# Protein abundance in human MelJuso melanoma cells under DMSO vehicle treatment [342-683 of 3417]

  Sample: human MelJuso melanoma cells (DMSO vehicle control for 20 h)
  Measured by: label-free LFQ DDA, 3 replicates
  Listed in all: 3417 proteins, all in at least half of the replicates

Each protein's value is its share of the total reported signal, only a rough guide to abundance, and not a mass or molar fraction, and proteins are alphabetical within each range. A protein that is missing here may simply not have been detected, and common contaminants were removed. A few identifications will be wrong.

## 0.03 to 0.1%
  ABCE1
  ACAT1
  ACOT7
  ACSL3
  ACTR3
  ADAR
  ADSS2
  AKAP12
  AKR1B1
  ALDH18A1
  ALYREF
  ANP32A
  ANP32E
  AP2B1
  APEX1
  APMAP
  ARCN1
  ARF4
  ARHGEF1
  ARPC2
  ATAD3A
  ATP5F1C
  ATP5PB
  ATP5PO
  BCAP31
  BRIX1
  CAPN2
  CAPNS1
  CAPRIN1
  CAPZA1
  CAPZB
  CAV1
  CBX3
  CDC37
  CLIC4
  COPB1
  COPB2
  COPG1
  COTL1
  COX4I1
  CSDE1
  CSNK2A1/CSNK2A3
  CSPG4
  CTNNA1
  CTPS1
  CTSC
  CYB5R3
  DDOST
  DDX17
  DDX18
  DDX46
  DDX6
  DIAPH1
  DKC1
  DLD
  DLST
  DNM1L
  EBNA1BP2
  ECHS1
  ECPAS
  EEF1B2
  EIF2S1
  EIF2S2
  EIF3D
  EIF3E
  EIF3F
  EIF3I
  EIF3L
  EIF3M
  EIF4B
  EIF6
  ELAVL1
  EPB41L2
  EPHA2
  ERH
  ESYT1
  ETF1
  ETFA
  ETFB
  EZR
  FAF2
  FEN1
  FKBP10
  FLII
  FTSJ3
  G6PD
  GART
  GMPS
  GNAI2
  GNB1
  GNL3
  GSN
  GSTO1
  GTF2I
  GTPBP4
  H2AZ2/H2AZ1
  HADHB
  HARS1
  HINT1
  HMGB2
  HNRNPAB
  HNRNPUL1
  HP1BP3
  HPRT1
  HSD17B10
  HSD17B4
  HUWE1
  IARS2
  IPO7
  IPO9
  ITGB1
  KIF5B
  KRT18
  LASP1
  LETM1
  LMAN1
  LMNB2
  LRRC59
  MAGOHB
  MAP4
  MARS1
  MAT2A
  MCM2
  MCM3
  MCM4
  MCM6
  MCM7
  MDH1
  MIF
  MRTO4
  MT-CO2
  MTA2
  MTCH2
  MVP
  MYH10
  MYL12B/MYL9
  NAA15
  NACA
  NASP
  NDUFS1
  NIBAN2
  NOP2
  NPEPPS
  NUDC
  NUDT21
  PABPC4
  PAGE5
  PCBP1
  PDCD11
  PDCD6IP
  PDHB
  PGD
  PLIN3
  PPM1G
  PPP1CA
  PRDX3
  PRDX4
  PRDX5
  PRPF19
  PSAP
  PSIP1
  PSMA1
  PSMA2
  PSMA3
  PSMA4
  PSMA5
  PSMA6
  PSMB1
  PSMB5
  PSMC1
  PSMC2
  PSMC5
  PSMC6
  PSMD1
  PSMD12
  PSMD13
  PSMD3
  PSMD6
  PSMD7
  PSME1
  PSME2
  PUF60
  PUM3
  RAB11B
  RAB14
  RAB5C
  RAB6A/RAB6B
  RAC1/RAC3
  RAD23B
  RBBP4
  RBBP7
  RBM14
  RBMX
  RCC1
  RCC2
  RECQL
  RHOA
  RNPEP
  RPL18A
  RPL19
  RPL24
  RPL31
  RPL34
  RPL35
  RPL38
  RPS15
  RPS17
  RPS23
  RPS24
  RPS26/RPS26P11
  RPS28
  RPS29
  RTN4
  SERPINH1
  SF1
  SF3A3
  SFN
  SLC25A24
  SLC2A1
  SLC7A5
  SMARCA5
  SNRNP70
  SNRPD1
  SNRPD2
  SNRPN/SNRPB
  SNU13
  SRPRA
  SRPRB
  SRSF7
  SSBP1
  SSRP1
  ST13/ST13P4/ST13P5
  STOML2
  STRAP
  TAF15
  TALDO1
  TBCA
  TCOF1
  TECR
  TFRC
  THRAP3
  TMPO
  TNPO1
  TOMM70
  TPD52L2
  TPR
  TPT1
  TRIOBP
  TUBB3
  TWF2
  TXNDC5
  TXNRD1
  U2AF2
  UAP1
  UBA2
  UPF1
  UQCRC1
  UQCRC2
  USP14
  USP5
  VAPA
  VARS1
  VDAC2
  YBX1

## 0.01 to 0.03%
  ACTR2
  ALDH7A1
  ALDOC
  AP3B1
  ARHGAP1
  ARHGEF2
  BSG
  BUB3
  CDC42
  CORO1C
  CPNE3
  CPSF6
  CTNND1
  CTSD
  CTTN
  DBN1
  DDX1
  DNM2
  EHD1
  EIF2A
  EIF3G
  EIF3H
  ERP29
  FKBP1A
  FUBP3
  GSPT1
  HCFC1
  HDLBP
  HEATR1
  IDH3A
  INTS10
  LAP3
  LTA4H
  LYAR
  MCM5
  MKI67
  MTREX
  NAMPT
  NAT10
  NNT
  OLA1
  OTUB1
  PEBP1
  PES1
  PGM1
  PGM2
  PLAA
  PLOD3
  PPA1
  PREP
  PRPF6
  PSMB2
  PSMC4
  RAB2A
  RALY
  RANGAP1
  RAP1B/RAP1BL
  RBM39
  RPL37A
  RRBP1
  S100A13
  S100A4
  SEPTIN9
  SFXN1
  SH3BGRL3
  SMARCC1
  SNRPA
  SNRPF
  SRP14
  SRSF2
  SRSF6
  SUCLG2
  TOP2B
  UBR4
  UGGT1
  VPS35
  WARS1
  XRN2